# Triticum aestivum LOC123160258 (NADH dehydrogenase [ubiquinone] iron-sulfur protein 5)

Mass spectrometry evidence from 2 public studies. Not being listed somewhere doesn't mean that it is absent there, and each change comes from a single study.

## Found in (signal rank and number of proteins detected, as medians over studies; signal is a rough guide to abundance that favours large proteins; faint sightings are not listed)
- root [rank 1800 of 6100 (1 study)]
- leaf [rank 2300 of 4100 (1 study)]

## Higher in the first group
- drought (20% PEG-6000, 8 days) vs control [leaves of hydroponically grown wheat seedlings (cultivar Leningradskaya 6)]: 1.5x (n=3)